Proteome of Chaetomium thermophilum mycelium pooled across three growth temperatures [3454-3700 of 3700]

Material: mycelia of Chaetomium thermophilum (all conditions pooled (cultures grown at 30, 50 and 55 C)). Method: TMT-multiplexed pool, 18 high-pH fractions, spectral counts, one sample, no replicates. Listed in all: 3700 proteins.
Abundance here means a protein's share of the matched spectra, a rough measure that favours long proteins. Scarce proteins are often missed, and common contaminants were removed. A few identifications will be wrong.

Condensin complex subunit 1 (CTHT_0049230): 38 ppm; Copper transport protein (CTHT_0056700): 38 ppm; (4-O-methyl)-D-glucuronate--lignin esterase (CTHT_0050590): 38 ppm; Pentatricopeptide repeat domain-containing protein (CTHT_0051030): 38 ppm; Putative nickel ion binding protein (CTHT_0052930): 38 ppm; DNA replication complex GINS protein SLD5 (CTHT_0053560): 38 ppm; Polyamine oxidase-like protein (CTHT_0063360): 38 ppm; Uncharacterized protein (CTHT_0061150): 38 ppm; CID domain-containing protein (CTHT_0061280): 38 ppm; PH domain-containing protein (CTHT_0071110): 38 ppm; DUF6590 domain-containing protein (CTHT_0011420): 38 ppm; PH domain-containing protein (CTHT_0026310): 38 ppm; Mitochondrial pyruvate carrier (CTHT_0014330): 38 ppm; O-methyltransferase-like protein (CTHT_0040000): 38 ppm; histone acetyltransferase (CTHT_0056600): 38 ppm; Zn(2)-C6 fungal-type domain-containing protein (CTHT_0054920): 38 ppm; Post-GPI attachment to proteins factor 3 (CTHT_0054610): 38 ppm; Putative mitochondrial ornithine carrier protein (CTHT_0054440): 38 ppm; CBS domain-containing protein (CTHT_0048910): 38 ppm; Putative ubiquitin carrier protein (CTHT_0040610): 38 ppm; AAA+ ATPase domain-containing protein (CTHT_0045160): 38 ppm; Uncharacterized protein (CTHT_0029690): 38 ppm; Peptide N-acetyl-beta-D-glucosaminyl asparaginase amidase A N-terminal domain-containing protein (CTHT_0051300): 38 ppm; Uncharacterized protein (CTHT_0029360): 38 ppm; Elongator complex protein 5 (CTHT_0028270): 38 ppm.
ASX DEUBAD domain-containing protein (CTHT_0028260): 38 ppm; Uncharacterized protein (CTHT_0036310): 38 ppm; 20S-pre-rRNA D-site endonuclease NOB1 (CTHT_0027560): 38 ppm; RNA helicase (CTHT_0035640): 38 ppm; TLC domain-containing protein (CTHT_0027250): 38 ppm; GTP cyclohydrolase 1 (CTHT_0050480): 38 ppm; Uncharacterized protein (CTHT_0063060): 38 ppm; Uncharacterized protein (CTHT_0023460): 38 ppm; NADH-ubiquinone oxidoreductase chain 5 (CTHT_m000370): 38 ppm; 3-phytase (CTHT_0038500): 38 ppm; Uncharacterized protein (CTHT_0035180): 38 ppm; Major facilitator superfamily (MFS) profile domain-containing protein (CTHT_0003630): 38 ppm; UDENN FLCN/SMCR8-type domain-containing protein (CTHT_0016230): 38 ppm; Putative UPF0507 protein (CTHT_0053300): 38 ppm; Zn(2)-C6 fungal-type domain-containing protein (CTHT_0031550): 38 ppm; Uncharacterized protein (CTHT_0030730): 38 ppm; Glycosyl hydrolase (CTHT_0073320): 38 ppm; Dihydroorotate dehydrogenase (fumarate) (CTHT_0063240): 38 ppm; Yeast cell wall synthesis Kre9/Knh1-like N-terminal domain-containing protein (CTHT_0073300): 38 ppm; Glycerophosphocholine acyltransferase 1 (CTHT_0066320): 38 ppm; Altered inheritance of mitochondria protein 6 (CTHT_0066120): 38 ppm; Uncharacterized protein (CTHT_0065610): 38 ppm; Putative sulfate transporter protein (CTHT_0064740): 38 ppm; Chitin synthase export chaperone (CTHT_0072160): 38 ppm; Uncharacterized protein (CTHT_0071840): 38 ppm.
Transcription initiation factor IIA subunit 2 (CTHT_0034600): 38 ppm; Smr domain-containing protein (CTHT_0022930): 38 ppm; Helicase-like protein (CTHT_0024000): 38 ppm; Anaphase-promoting complex, subunit CDC26 (CTHT_0066960): 38 ppm; Uncharacterized protein (CTHT_0004470): 38 ppm; Cytoplasmic 60S subunit biogenesis factor REI1 homolog (CTHT_0044240): 38 ppm; BolA domain-containing protein (CTHT_0016950): 38 ppm; GYF domain-containing protein (CTHT_0006180): 38 ppm; DUF3835 domain-containing protein (CTHT_0060770): 38 ppm; CID domain-containing protein (CTHT_0069770): 38 ppm; J domain-containing protein (CTHT_0068360): 38 ppm; Uncharacterized protein (CTHT_0062050): 38 ppm; Uncharacterized protein (CTHT_0007230): 38 ppm; HIG1 domain-containing protein (CTHT_0048130): 38 ppm; Uncharacterized protein (CTHT_0046830): 38 ppm; Uncharacterized protein (CTHT_0039820): 38 ppm; Putative nonsense-mediated protein (CTHT_0029860): 38 ppm; Stress-associated endoplasmic reticulum protein (CTHT_0028300): 38 ppm; Ubiquitin-conjugating enzyme E2 2 (CTHT_0035290): 38 ppm; Uncharacterized protein (CTHT_0025810): 38 ppm; U6 snRNA-associated Sm-like protein LSm1 (LSM1): 38 ppm; Heterokaryon incompatibility domain-containing protein (CTHT_0001610): 38 ppm; SSCRP protein (CTHT_0039640): 38 ppm; Pre-mRNA-splicing factor 38 (CTHT_0013190): 38 ppm; Uncharacterized protein (CTHT_0030750): 38 ppm.
L-amino-acid oxidase-like protein (CTHT_0020840): 38 ppm; Pectate lyase domain-containing protein (CTHT_0019340): 38 ppm; Autophagy-related protein 28 (CTHT_0017890): 38 ppm; ER-derived vesicles protein ERV14 (CTHT_0017820): 38 ppm; N-acetyltransferase-like protein (CTHT_0014970): 38 ppm; Pre-rRNA-processing protein IPI3 (CTHT_0014750): 38 ppm; Wbp11/ELF5/Saf1 N-terminal domain-containing protein (CTHT_0012760): 38 ppm; Uncharacterized protein (CTHT_0001730): 38 ppm; GAT domain-containing protein (CTHT_0011640): 38 ppm; Cation efflux protein transmembrane domain-containing protein (CTHT_0010240): 38 ppm; diacylglycerol O-acyltransferase (CTHT_0009330): 38 ppm; GPN-loop GTPase 3 (CTHT_0009250): 38 ppm; C3H1-type domain-containing protein (CTHT_0009160): 38 ppm; Cytochrome c oxidase-like protein (CTHT_0008660): 38 ppm; Uncharacterized protein (CTHT_0003340): 38 ppm; Peptidyl-prolyl cis-trans isomerase (CTHT_0041950): 38 ppm; tRNA (guanine-N(7)-)-methyltransferase (TRM8): 38 ppm; Putative UPF0658 golgi apparatus membrane protein (CTHT_0073610): 38 ppm; U three protein 23 (CTHT_0009700): 38 ppm; S-adenosyl-L-methionine-dependent methyltransferase (CTHT_0011820): 38 ppm; Uncharacterized protein (CTHT_0011630): 38 ppm; Putative response regulator protein (CTHT_0011400): 38 ppm; tRNA-specific adenosine deaminase-like protein (CTHT_0011330): 38 ppm; Mitochondrial adapter protein MCP1 transmembrane domain-containing protein (CTHT_0011170): 38 ppm; RRM domain-containing protein (CTHT_0011020): 38 ppm.
DNA repair protein RAD51 homolog (CTHT_0009770): 38 ppm; Nucleotide exchange factor SIL1 (CTHT_0009150): 38 ppm; Uncharacterized protein (CTHT_0001880): 38 ppm; Disulfide oxidoreductase-like protein (CTHT_0009100): 38 ppm; Putative SPT2 chromatin protein (CTHT_0009070): 38 ppm; 6-phosphofructo-2-kinase 1-like protein (CTHT_0008350): 38 ppm; polynucleotide adenylyltransferase (CTHT_0004300): 38 ppm; Uncharacterized protein (CTHT_0003870): 38 ppm; Uncharacterized protein (CTHT_0003120): 38 ppm; Ribosomal RNA-processing protein 42 (CTHT_0002870): 38 ppm; non-specific serine/threonine protein kinase (CTHT_0012770): 38 ppm; t-SNARE coiled-coil homology domain-containing protein (CTHT_0013500): 38 ppm; Mediator of RNA polymerase II transcription subunit 12 (CTHT_0013970): 38 ppm; Putative translation release factor (CTHT_0016210): 38 ppm; Large ribosomal subunit protein mL60 (CTHT_0022630): 38 ppm; Fcf2 pre-rRNA processing C-terminal domain-containing protein (CTHT_0022510): 38 ppm; Enoyl-CoA hydratase-like protein (CTHT_0039750): 38 ppm; Pyridoxamine 5'-phosphate oxidase N-terminal domain-containing protein (CTHT_0039710): 38 ppm; RNA exonuclease 4 (CTHT_0039240): 38 ppm; Uncharacterized protein (CTHT_0038870): 38 ppm; Mitochondrial import inner membrane translocase subunit Tim21 (CTHT_0038810): 38 ppm; Uncharacterized protein (CTHT_0030050): 38 ppm; Transferase-like protein (CTHT_0021630): 38 ppm; G-patch domain-containing protein (CTHT_0020180): 38 ppm; Monooxygenase-like protein (CTHT_0019490): 38 ppm.
CBM1 domain-containing protein (CTHT_0017680): 38 ppm; Structural maintenance of chromosomes protein 4 (CTHT_0017120): 38 ppm; Allantoinase-like protein (CTHT_0016720): 38 ppm; DNA primase (CTHT_0016590): 38 ppm; Uncharacterized protein (CTHT_0002670): 38 ppm; Indole-diterpene biosynthesis protein PaxU (CTHT_0000690): 38 ppm; Zn(2)-C6 fungal-type domain-containing protein (CTHT_0022700): 38 ppm; Serine/threonine-protein phosphatase (CTHT_0032390): 38 ppm; ERT1/acuK family PAS domain-containing protein (CTHT_0001540): 38 ppm; Peroxisomal ATPase PEX1 (CTHT_0002840): 38 ppm; non-specific serine/threonine protein kinase (CTHT_0007100): 38 ppm; MIT domain-containing protein (CTHT_0046930): 38 ppm; ER membrane protein complex subunit 10 (CTHT_0013520): 38 ppm; SET domain-containing protein (CTHT_0030360): 38 ppm; Rab-GAP TBC domain-containing protein (CTHT_0001680): 38 ppm; Inhibitor of growth protein N-terminal histone-binding domain-containing protein (CTHT_0025240): 38 ppm; Phosphoinositide phospholipase C (CTHT_0007830): 38 ppm; SH3 domain-containing protein (CTHT_0034660): 38 ppm; Fibronectin type 3 domain-containing protein (CTHT_0060730): 38 ppm; Pentatricopeptide repeat-containing protein (CTHT_0052030): 38 ppm; phosphoinositide 5-phosphatase (CTHT_0054150): 38 ppm; Putative proteasome activator protein (CTHT_0041780): 38 ppm; Uncharacterized protein (CTHT_0046190): 38 ppm; Uncharacterized protein (CTHT_0029810): 38 ppm; Glutamyl-tRNA(Gln) amidotransferase subunit A, mitochondrial (CTHT_0013200): 38 ppm.
Putative transporter protein (CTHT_0020400): 38 ppm; P-type Na(+) transporter (CTHT_0020970): 38 ppm; JmjC domain-containing protein (CTHT_0030430): 38 ppm; Gaba permease-like protein (CTHT_0007810): 38 ppm; von willebrand factor (VWF) type A domain-containing protein (CTHT_0007000): 38 ppm; Uncharacterized protein (CTHT_0006770): 38 ppm; Ubiquitin-like modifier HUB1 (CTHT_0006510): 38 ppm; gamma-glutamylcyclotransferase (CTHT_0006380): 38 ppm; Uncharacterized protein (CTHT_0006150): 38 ppm; Small ribosomal subunit protein mS33 (CTHT_0006000): 38 ppm; Sm protein F (CTHT_0005760): 38 ppm; Putative transporter protein (CTHT_0004530): 38 ppm; Putative transcriptional regulatory protein (CTHT_0070590): 38 ppm; RNA helicase (CTHT_0063660): 38 ppm; Nucleolar complex protein 14 (CTHT_0053180): 38 ppm; PLD phosphodiesterase domain-containing protein (CTHT_0050740): 38 ppm; DNA topoisomerase 2 (CTHT_0038710): 38 ppm; Nuclear speckle splicing regulatory protein 1 N-terminal domain-containing protein (CTHT_0023730): 38 ppm; DUF788 domain-containing protein (CTHT_0022670): 38 ppm; Nucleolar 27S pre-rRNA processing Urb2/Npa2 C-terminal domain-containing protein (CTHT_0022950): 38 ppm; UDENN domain-containing protein (CTHT_0070120): 38 ppm; Putative ubiquitin protein (CTHT_0057920): 38 ppm; Zn(2)-C6 fungal-type domain-containing protein (CTHT_0052680): 38 ppm; Calcium-dependent cysteine-type endopeptidase-like protein (CTHT_0052240): 38 ppm; Phosphoglycolate phosphatase-like protein (CTHT_0051080): 38 ppm.
CCZ1/INTU/HSP4 first Longin domain-containing protein (CTHT_0050970): 38 ppm; Putative FAD binding protein (CTHT_0058680): 38 ppm; Hydrolase-like protein (CTHT_0058600): 38 ppm; Probable lysosomal cobalamin transporter (CTHT_0058570): 38 ppm; Arginine N-methyltransferase 2-like protein (CTHT_0057220): 38 ppm; DUF1917-domain-containing protein (CTHT_0048390): 38 ppm; Exoribonuclease phosphorolytic domain-containing protein (CTHT_0056790): 38 ppm; Nudix hydrolase domain-containing protein (CTHT_0056710): 38 ppm; Uncharacterized protein (CTHT_0056150): 38 ppm; Uncharacterized protein (CTHT_0055730): 38 ppm; Histone deacetylase (CTHT_0053770): 38 ppm; Uncharacterized protein (CTHT_0050150): 38 ppm; Ribosome assembly protein 3 (CTHT_0048870): 38 ppm; Decapping nuclease (CTHT_0061920): 38 ppm; Interferon-related developmental regulator N-terminal domain-containing protein (CTHT_0062730): 38 ppm; RAD52 homolog (CTHT_0062790): 38 ppm; Putative 4-amino-4-deoxychorismate protein (CTHT_0062870): 38 ppm; Integral membrane protein (CTHT_0068630): 38 ppm; Ubiquitination network signaling protein (CTHT_0068530): 38 ppm; tRNA N(3)-methylcytidine methyltransferase (CTHT_0066740): 38 ppm; Coenzyme Q-binding protein COQ10 START domain-containing protein (CTHT_0066720): 38 ppm; Uncharacterized protein (CTHT_0066420): 38 ppm; Ribosomal RNA-processing protein (CTHT_0065050): 38 ppm; Indoleamine 2,3-dioxygenase-like protein (CTHT_0072620): 38 ppm; Uncharacterized protein (CTHT_0071330): 38 ppm.
Putative peptide chain release factor (CTHT_0061750): 38 ppm; N-acetyltransferase domain-containing protein (CTHT_0061500): 38 ppm; Oxidoreductase-like protein (CTHT_0064410): 38 ppm; Dimethyladenosine transferase (DIM1): 38 ppm; Uncharacterized protein (CTHT_0063270): 38 ppm; SUMO-conjugating enzyme UBC9 (CTHT_0063140): 38 ppm; Glutamine synthetase (CTHT_0063010): 38 ppm; Transcription factor SKN7 (SKN7): 38 ppm; NAD-dependent histone deacetylase-like protein (CTHT_0042890): 38 ppm; Autophagy-related protein 101 (CTHT_0023220): 38 ppm; RING-type domain-containing protein (CTHT_0026000): 38 ppm; Putative carbohydrate transmembrane transporter protein (CTHT_0027350): 38 ppm; Cell cycle control protein (CTHT_0035950): 38 ppm; Uncharacterized protein (CTHT_0027270): 38 ppm; Putative heavy metal protein (CTHT_0027260): 38 ppm; DUF803 domain membrane protein (CTHT_0026350): 38 ppm; GPN-loop GTPase 2 (CTHT_0034560): 38 ppm; Peptide hydrolase (CTHT_0026040): 38 ppm; GPI inositol-deacylase (CTHT_0034210): 38 ppm; Putative fructosyl amino acid protein (CTHT_0042710): 38 ppm; Steroid 5-alpha reductase C-terminal domain-containing protein (CTHT_0025340): 38 ppm; ATP-dependent DNA helicase II subunit 2 (CTHT_0025310): 38 ppm; Uncharacterized protein (CTHT_0025040): 38 ppm; Uncharacterized protein (CTHT_0033260): 38 ppm; Transcription factor MST12 (CTHT_0024620): 38 ppm.
Oxidoreductase-like protein (CTHT_0023920): 38 ppm; FAM50A/XAP5 C-terminal domain-containing protein (CTHT_0031710): 38 ppm; SH3 domain-containing protein (CTHT_0036190): 38 ppm; t-SNARE affecting a late Golgi compartment protein 1 (CTHT_0027930): 38 ppm; PCI domain-containing protein (CTHT_0036760): 38 ppm; Ras-associating domain-containing protein (CTHT_0028590): 38 ppm; Cytoplasmic tRNA 2-thiolation protein 1 (NCS6): 38 ppm; Deaminase-like protein (CTHT_0042180): 38 ppm; Uncharacterized protein (CTHT_0042090): 38 ppm; mRNA N(6)-methyladenine demethylase (CTHT_0041830): 38 ppm; non-specific serine/threonine protein kinase (CTHT_0041750): 38 ppm; Putative K(+)/H(+) antiporter protein (CTHT_0041200): 38 ppm; YTH domain-containing protein (CTHT_0040560): 38 ppm; Ribonuclease H (CTHT_0047370): 38 ppm; RNA polymerase-like protein (CTHT_0045980): 38 ppm; Inositol hexakisphosphate and diphosphoinositol-pentakisphosphate kinase (CTHT_0038070): 38 ppm; Carbon catabolite repressor (CTHT_0038780): 38 ppm; N-acetyltransferase domain-containing protein (CTHT_0038470): 38 ppm; Kinetochore protein Spc24 (CTHT_0030010): 38 ppm; Histone deacetylase-like protein (CTHT_0038040): 38 ppm; Tyrosine specific protein phosphatases domain-containing protein (CTHT_0038010): 38 ppm; ML-like domain-containing protein (CTHT_0047380): 38 ppm.